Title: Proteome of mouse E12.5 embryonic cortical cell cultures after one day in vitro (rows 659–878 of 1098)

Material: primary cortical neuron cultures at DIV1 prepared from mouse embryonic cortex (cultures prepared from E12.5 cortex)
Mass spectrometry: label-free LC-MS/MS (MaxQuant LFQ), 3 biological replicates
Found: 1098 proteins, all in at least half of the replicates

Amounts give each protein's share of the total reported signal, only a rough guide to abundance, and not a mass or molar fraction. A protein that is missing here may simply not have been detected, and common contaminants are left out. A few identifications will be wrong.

Myotrophin (Mtpn) [P62774]: 0.02%, seen in 2 of 3; Ataxin-2 (Atxn2) [O70305]: 0.02%; DNA topoisomerase 2-beta (Top2b) [Q64511]: 0.02%; Fatty acid synthase (Fasn) [P19096]: 0.02%; Structural maintenance of chromosomes protein 1A (Smc1a) [Q9CU62]: 0.02%; Integrin-linked kinase-associated serine/threonine phosphatase 2C (Ilkap) [Q8R0F6]: 0.02%; CD2 antigen cytoplasmic tail-binding protein 2 (Cd2bp2) [Q9CWK3]: 0.02%; U3 small nucleolar RNA-associated protein 18 homolog (Utp18) [Q5SSI6]: 0.02%; Reticulocalbin-1 (Rcn1) [Q05186]: 0.02%; Annexin A5 (Anxa5) [P48036]: 0.02%; Eukaryotic translation initiation factor 2A (Eif2a) [Q8BJW6]: 0.02%; Catenin delta-1 (Ctnnd1) [P30999]: 0.02%; ATP-dependent RNA helicase DHX15 (Dhx15) [O35286]: 0.02%; E3 ubiquitin-protein ligase CHIP (Stub1) [Q9WUD1]: 0.02%; T-complex protein 1 subunit delta (Cct4) [P80315]: 0.02%; GTP-binding protein 1 (Gtpbp1) [O08582]: 0.02%, seen in 2 of 3; Asparagine--tRNA ligase, cytoplasmic (Nars1) [Q8BP47]: 0.02%; Cytosolic non-specific dipeptidase (Cndp2) [Q9D1A2]: 0.02%; Capping protein-inhibiting regulator of actin dynamics (Cracd) [Q5PR69]: 0.02%; Afadin (Afdn) [Q9QZQ1]: 0.02%; Protein RUFY3 (Rufy3) [Q9D394]: 0.02%; Secreted frizzled-related protein 1 (Sfrp1) [Q8C4U3]: 0.02%; Protein Dr1 (Dr1) [Q91WV0]: 0.019%; Small ribosomal subunit protein eS7 (Rps7) [P62082]: 0.019%; T-complex protein 1 subunit zeta (Cct6a) [P80317]: 0.019%, seen in 2 of 3; Cation-independent mannose-6-phosphate receptor (Igf2r) [Q07113]: 0.019%; Translin (Tsn) [Q62348]: 0.019%.
Transaldolase (Taldo1) [Q93092]: 0.019%; Zyxin (Zyx) [Q62523]: 0.019%; EF-hand domain-containing protein D2 (Efhd2) [Q9D8Y0]: 0.019%; Paralemmin-1 (Palm) [Q9Z0P4]: 0.019%, seen in 2 of 3; Single-stranded DNA-binding protein, mitochondrial (Ssbp1) [Q9CYR0]: 0.019%; Endoplasmic reticulum resident protein 29 (Erp29) [P57759]: 0.019%; Cell cycle and apoptosis regulator protein 2 (Ccar2) [Q8VDP4]: 0.019%; Protein enabled homolog (Enah) [Q03173]: 0.019%; Eukaryotic peptide chain release factor GTP-binding subunit ERF3A (Gspt1) [Q8R050]: 0.019%; DBIRD complex subunit ZNF326 (Znf326) [O88291]: 0.019%; La-related protein 4 (Larp4) [Q8BWW4]: 0.019%; Zinc finger CCCH domain-containing protein 18 (Zc3h18) [Q0P678]: 0.019%; Glyoxalase domain-containing protein 4 (Glod4) [Q9CPV4]: 0.019%; Large ribosomal subunit protein uL24 (Rpl26) [P61255]: 0.019%; Large neutral amino acids transporter small subunit 1 (Slc7a5) [Q9Z127]: 0.019%; 26S proteasome regulatory subunit 6A (Psmc3) [O88685]: 0.019%; Inosine-5'-monophosphate dehydrogenase 2 (Impdh2) [P24547]: 0.019%; Ribosomal L1 domain-containing protein 1 (Rsl1d1) [Q8BVY0]: 0.019%; RNA transcription, translation and transport factor protein (RTRAF) [Q9CQE8]: 0.018%; Cold shock domain-containing protein E1 (Csde1) [Q91W50]: 0.018%; Splicing factor 3B subunit 4 (Sf3b4) [Q8QZY9]: 0.018%; Protein phosphatase 1 regulatory subunit 7 (Ppp1r7) [Q3UM45]: 0.018%; Neuronal migration protein doublecortin (Dcx) [O88809]: 0.018%; CAP-Gly domain-containing linker protein 2 (Clip2) [Q9Z0H8]: 0.018%; Kinectin (Ktn1) [A0A087WQF8]: 0.018%; SUMO-activating enzyme subunit 2 (Uba2) [Q9Z1F9]: 0.018%; Vesicle-trafficking protein SEC22b (Sec22b) [O08547]: 0.018%.
NADH dehydrogenase [ubiquinone] 1 beta subcomplex subunit 8, mitochondrial (Ndufb8) [Q9D6J5]: 0.018%, seen in 2 of 3; NADH dehydrogenase [ubiquinone] iron-sulfur protein 3, mitochondrial (Ndufs3) [Q9DCT2]: 0.018%, seen in 2 of 3; MICOS complex subunit Mic19 (Chchd3) [Q9CRB9]: 0.018%; Mediator of RNA polymerase II transcription subunit 4 (Med4) [Q9CQA5]: 0.018%; Myeloid leukemia factor 2 (Mlf2) [Q99KX1]: 0.018%, seen in 2 of 3; NADH dehydrogenase [ubiquinone] flavoprotein 2, mitochondrial (Ndufv2) [Q9D6J6]: 0.018%, seen in 2 of 3; U2 small nuclear ribonucleoprotein A' (Snrpa1) [P57784]: 0.018%; Nuclear inhibitor of protein phosphatase 1 (Ppp1r8) [Q8R3G1]: 0.018%; General transcription factor IIF subunit 1 (Gtf2f1) [Q3THK3]: 0.018%; Small ribosomal subunit protein uS17 (Rps11) [P62281]: 0.018%; ATP-citrate synthase (Acly) [Q91V92]: 0.018%; Heterochromatin protein 1-binding protein 3 (Hp1bp3) [Q3TEA8]: 0.018%, seen in 2 of 3; Protein DDI1 homolog 2 (Ddi2) [A2ADY9]: 0.018%; 5'(3')-deoxyribonucleotidase, cytosolic type (Nt5c) [Q9JM14]: 0.018%; Peroxiredoxin-5, mitochondrial (Prdx5) [P99029]: 0.018%; Spliceosome associated factor 3, U4/U6 recycling protein (Sart3) [Q9JLI8]: 0.018%; RNA-binding protein 26 (Rbm26) [Q6NZN0]: 0.018%; Zinc finger protein ubi-d4 (Dpf2) [Q61103]: 0.018%; PEST proteolytic signal-containing nuclear protein (Pcnp) [Q6P8I4]: 0.017%; Solute carrier family 12 member 2 (Slc12a2) [P55012]: 0.017%; Bifunctional phosphoribosylaminoimidazole carboxylase/phosphoribosylaminoimidazole succinocarboxamide synthetase (Paics) [Q9DCL9]: 0.017%; Striatin-4 (Strn4) [P58404]: 0.017%; Mapk-regulated corepressor-interacting protein 1 (Mcrip1) [Q3UGS4]: 0.017%, seen in 2 of 3; 26S proteasome non-ATPase regulatory subunit 8 (Psmd8) [Q9CX56]: 0.017%; rRNA 2'-O-methyltransferase fibrillarin (Fbl) [P35550]: 0.017%, seen in 2 of 3; Sorting nexin-12 (Snx12) [O70493]: 0.017%; Cullin-associated NEDD8-dissociated protein 2 (Cand2) [Q6ZQ73]: 0.017%.
Insulin-like growth factor 2 mRNA-binding protein 2 (Igf2bp2) [Q5SF07]: 0.017%; Tropomodulin-3 (Tmod3) [Q9JHJ0]: 0.017%; Dynamin-1-like protein (Dnm1l) [Q8K1M6]: 0.017%; Immunoglobulin superfamily containing leucine-rich repeat protein 2 (Islr2) [Q5RKR3]: 0.017%; FACT complex subunit SSRP1 (Ssrp1) [Q08943]: 0.017%; Sister chromatid cohesion protein PDS5 homolog A (Pds5a) [Q6A026]: 0.017%; Synaptosomal-associated protein 25 (Snap25) [P60879]: 0.017%; Serine/threonine-protein phosphatase 2A 56 kDa regulatory subunit (Ppp2r5d) [Q91V89]: 0.017%, seen in 2 of 3; cAMP-dependent protein kinase type II-beta regulatory subunit (Prkar2b) [P31324]: 0.017%; H1 histone family, member X (H1f10) [Q80ZM5]: 0.017%, seen in 2 of 3; SWI/SNF complex subunit SMARCC1 (Smarcc1) [P97496]: 0.016%, seen in 2 of 3; Protein ERGIC-53 (Lman1) [Q9D0F3]: 0.016%; T-box brain protein 1 (Tbr1) [Q64336]: 0.016%; Splicing regulator ARVCF (Arvcf) [P98203]: 0.016%; Transgelin-3 (Tagln3) [Q9R1Q8]: 0.016%; Eukaryotic translation initiation factor 5B (Eif5b) [Q05D44]: 0.016%; HIRA-interacting protein 3 (Hirip3) [Q8BLH7]: 0.016%; Thioredoxin-dependent peroxide reductase, mitochondrial (Prdx3) [P20108]: 0.016%; Translation initiation factor eIF2B subunit epsilon (Eif2b5) [Q8CHW4]: 0.016%, seen in 2 of 3; Protein Red (Ik) [Q9Z1M8]: 0.016%; SR-related and CTD-associated factor 8 (Scaf8) [Q6DID3]: 0.016%; Isopentenyl-diphosphate Delta-isomerase 1 (Idi1) [P58044]: 0.016%; BPTF-associated chromatin complex component 1 (Bacc1) [Q9DCT6]: 0.016%; G-protein-signaling modulator 1 (Gpsm1) [Q6IR34]: 0.016%; WW domain-binding protein 11 (Wbp11) [Q923D5]: 0.016%; Abl interactor 2 (Abi2) [P62484]: 0.016%; DNA ligase 1 (Lig1) [P37913]: 0.016%.
Kinesin light chain 2 (Klc2) [O88448]: 0.016%; Clathrin heavy chain 1 (Cltc) [Q68FD5]: 0.016%; Exosome RNA helicase MTR4 (Mtrex) [Q9CZU3]: 0.016%; Cytochrome b-c1 complex subunit 2, mitochondrial (Uqcrc2) [Q9DB77]: 0.016%; Isocitrate dehydrogenase [NADP] cytoplasmic (Idh1) [O88844]: 0.016%; Catenin beta-1 (Ctnnb1) [Q02248]: 0.016%; Tight junction protein 1 (Tjp1) [P39447]: 0.016%; Sideroflexin-1 (Sfxn1) [Q99JR1]: 0.016%, seen in 2 of 3; NADH dehydrogenase [ubiquinone] 1 alpha subcomplex subunit 8 (Ndufa8) [Q9DCJ5]: 0.016%; NADH dehydrogenase [ubiquinone] 1 beta subcomplex subunit 6 (Ndufb6) [Q3UIU2]: 0.015%; RNA-binding protein 27 (Rbm27) [Q5SFM8]: 0.015%; Importin-5 (Ipo5) [Q8BKC5]: 0.015%; Tubulin-folding cofactor B (Tbcb) [Q9D1E6]: 0.015%; Ras-related protein Rab-14 (Rab14) [Q91V41]: 0.015%; Plexin-B2 (Plxnb2) [B2RXS4]: 0.015%; Coiled-coil domain-containing protein 6 (Ccdc6) [D3YZP9]: 0.015%; RNA-binding protein 15 (Rbm15) [Q0VBL3]: 0.015%; Guanine nucleotide-binding protein G(i) subunit alpha-2 (Gnai2) [P08752]: 0.015%; Serine/threonine-protein phosphatase 2A 56 kDa regulatory subunit epsilon isoform (Ppp2r5e) [Q61151]: 0.015%; Eukaryotic translation initiation factor 3 subunit I (Eif3i) [Q9QZD9]: 0.015%; RNA-binding protein Raly (Raly) [Q64012]: 0.015%, seen in 2 of 3; Elongation factor Tu, mitochondrial (Tufm) [Q8BFR5]: 0.015%; Non-histone chromosomal protein HMG-17 (Hmgn2) [P09602]: 0.015%; 182 kDa tankyrase-1-binding protein (Tnks1bp1) [P58871]: 0.015%; Protein PRRC2C (Prrc2c) [Q3TLH4]: 0.015%; Heterogeneous nuclear ribonucleoprotein H2 (Hnrnph2) [P70333]: 0.015%; Ras-related protein Rab-6A (Rab6a) [P35279]: 0.015%.
Ras GTPase-activating-like protein IQGAP1 (Iqgap1) [Q9JKF1]: 0.015%; Torsin-1A-interacting protein 1 (Tor1aip1) [Q921T2]: 0.015%; Serine/threonine-protein kinase OSR1 (Oxsr1) [Q6P9R2]: 0.015%; Protein Hook homolog 3 (Hook3) [Q8BUK6]: 0.015%; Tumor protein D52-like 2 (Tpd52l2) [Q8BKP1]: 0.015%; Calcineurin B homologous protein 1 (Chp1) [P61022]: 0.015%, seen in 2 of 3; S-adenosylmethionine synthase isoform type-2 (Mat2a) [Q3THS6]: 0.015%, seen in 2 of 3; Transcriptional coactivator YAP1 (Yap1) [P46938]: 0.014%; Intersectin-1 (Itsn1) [Q9Z0R4]: 0.014%; Dynactin subunit 1 (Dctn1) [O08788]: 0.014%; 26S proteasome regulatory subunit 6B (Psmc4) [P54775]: 0.014%; Pericentriolar material 1 protein (Pcm1) [Q9R0L6]: 0.014%; DNA mismatch repair protein Msh2 (Msh2) [P43247]: 0.014%; Glutathione S-transferase A4 (Gsta4) [P24472]: 0.014%; Peptidyl-prolyl cis-trans isomerase FKBP2 (Fkbp2) [P45878]: 0.014%; Structural maintenance of chromosomes protein 2 (Smc2) [Q8CG48]: 0.014%; Transmembrane emp24 domain-containing protein 9 (Tmed9) [Q99KF1]: 0.014%; Protein canopy homolog 4 (Cnpy4) [Q8BQ47]: 0.014%; Sorting nexin-2 (Snx2) [Q9CWK8]: 0.014%; Eukaryotic translation initiation factor 3 subunit D (Eif3d) [O70194]: 0.014%; Cell division cycle and apoptosis regulator protein 1 (Ccar1) [Q8CH18]: 0.014%; Cdc42 effector protein 4 (Cdc42ep4) [Q9JM96]: 0.014%; Formin-binding protein 1-like (Fnbp1l) [Q8K012]: 0.014%; Craniofacial development protein 1 (Cfdp1) [O88271]: 0.014%, seen in 2 of 3; ATP-dependent RNA helicase DDX19A (Ddx19a) [Q61655]: 0.014%; Vinculin (Vcl) [Q64727]: 0.014%, seen in 2 of 3; Tyrosine-protein phosphatase non-receptor type 11 (Ptpn11) [P35235]: 0.014%, seen in 2 of 3.
Tetratricopeptide repeat protein 1 (Ttc1) [Q91Z38]: 0.014%; RuvB-like 1 (Ruvbl1) [P60122]: 0.014%; C-Jun-amino-terminal kinase-interacting protein 3 (Mapk8ip3) [Q9ESN9]: 0.014%, seen in 2 of 3; Tax1-binding protein 3 (Tax1bp3) [Q9DBG9]: 0.014%, seen in 2 of 3; Large ribosomal subunit protein eL14 (Rpl14) [Q9CR57]: 0.014%, seen in 2 of 3; La-related protein 1 (Larp1) [Q6ZQ58]: 0.014%; Protein FAM136A (Fam136a) [Q9CR98]: 0.014%, seen in 2 of 3; Serine/threonine-protein phosphatase 1 regulatory subunit 10 (Ppp1r10) [Q80W00]: 0.014%; Chloride intracellular channel protein 4 (Clic4) [Q9QYB1]: 0.013%, seen in 2 of 3; Dihydrolipoyl dehydrogenase, mitochondrial (Dld) [O08749]: 0.013%; ADP-ribosylation factor GTPase-activating protein 2 (Arfgap2) [Q99K28]: 0.013%; Eukaryotic translation initiation factor 3 subunit K (Eif3k) [Q9DBZ5]: 0.013%, seen in 2 of 3; General vesicular transport factor p115 (Uso1) [Q9Z1Z0]: 0.013%; Pre-mRNA-processing factor 19 (Prpf19) [Q99KP6]: 0.013%, seen in 2 of 3; Histone chaperone ASF1A (Asf1a) [Q9CQE6]: 0.013%; NADH-ubiquinone oxidoreductase 75 kDa subunit, mitochondrial (Ndufs1) [Q91VD9]: 0.013%; Unconventional myosin-XVIIIa (Myo18a) [Q9JMH9]: 0.013%; Cytosolic iron-sulfur assembly component 2B (Ciao2b) [Q9D187]: 0.013%, seen in 2 of 3; Telomerase RNA component interacting RNase (Trir) [Q9D735]: 0.013%; ELKS/Rab6-interacting/CAST family member 1 (Erc1) [Q99MI1]: 0.013%; Cell division control protein 42 homolog (Cdc42) [P60766]: 0.013%, seen in 2 of 3; Serrate RNA effector molecule homolog (Srrt) [Q99MR6]: 0.013%; Integrin beta-1 (Itgb1) [P09055]: 0.013%; Profilin-2 (Pfn2) [Q9JJV2]: 0.013%; Transcription elongation factor SPT6 (Supt6h) [Q62383]: 0.013%, seen in 2 of 3; E3 ubiquitin-protein ligase TRIP12 (Trip12) [G5E870]: 0.013%; Band 4.1-like protein 2 (Epb41l2) [O70318]: 0.013%.
Tether containing UBX domain for GLUT4 (Aspscr1) [Q8VBT9]: 0.013%; Zinc finger CCHC domain-containing protein 8 (Zcchc8) [Q9CYA6]: 0.013%; Ubiquitin carboxyl-terminal hydrolase 14 (Usp14) [Q9JMA1]: 0.013%; CDKN2A-interacting protein (Cdkn2aip) [Q8BI72]: 0.013%; Ubiquitin-like modifier-activating enzyme 5 (Uba5) [Q8VE47]: 0.013%, seen in 2 of 3; Peptidyl-prolyl cis-trans isomerase F, mitochondrial (Ppif) [Q99KR7]: 0.013%; Replication protein A 14 kDa subunit (Rpa3) [Q9CQ71]: 0.013%, seen in 2 of 3; Anamorsin (Ciapin1) [Q8WTY4]: 0.013%, seen in 2 of 3; High mobility group protein HMGI-C (Hmga2) [P52927]: 0.013%, seen in 2 of 3; DNA mismatch repair protein Msh6 (Msh6) [P54276]: 0.013%, seen in 2 of 3; ADP-ribosylation factor GTPase-activating protein 1 (Arfgap1) [Q9EPJ9]: 0.012%; Mitogen-activated protein kinase kinase kinase kinase 4 (Map4k4) [P97820]: 0.012%; Proteasome subunit alpha type-7 (Psma7) [Q9Z2U0]: 0.012%; Ubiquitin carboxyl-terminal hydrolase 9X (Usp9x) [P70398]: 0.012%; Gephyrin (Gphn) [Q8BUV3]: 0.012%; Transport and Golgi organization protein 1 homolog (Mia3) [Q8BI84]: 0.012%; Zinc finger protein 219 (Znf219) [Q6IQX8]: 0.012%; Kinesin-like protein KIF21A (Kif21a) [Q9QXL2]: 0.012%; DNA replication licensing factor MCM4 (Mcm4) [P49717]: 0.012%, seen in 2 of 3; Eukaryotic translation initiation factor 4 gamma 2 (Eif4g2) [G3XA17]: 0.012%; UV excision repair protein RAD23 homolog B (Rad23b) [P54728]: 0.012%; Membrane-associated progesterone receptor component 2 (Pgrmc2) [Q80UU9]: 0.012%; LRP chaperone MESD (Mesd) [Q9ERE7]: 0.012%; Nuclear pore glycoprotein p62 (Nup62) [Q63850]: 0.012%, seen in 2 of 3; Serine/threonine-protein kinase MRCK beta (Cdc42bpb) [Q7TT50]: 0.012%; Magnesium-dependent phosphatase 1 (Mdp1) [Q9D967]: 0.012%; Pre-mRNA 3'-end-processing factor FIP1 (Fip1l1) [Q9D824]: 0.012%, seen in 2 of 3.
Protein Wiz (Wiz) [O88286]: 0.012%, seen in 2 of 3; DnaJ homolog subfamily C member 17 (Dnajc17) [Q91WT4]: 0.012%, seen in 2 of 3; Protein RCC2 (Rcc2) [Q8BK67]: 0.012%; Aldo-keto reductase family 1 member A1 (Akr1a1) [Q9JII6]: 0.012%, seen in 2 of 3.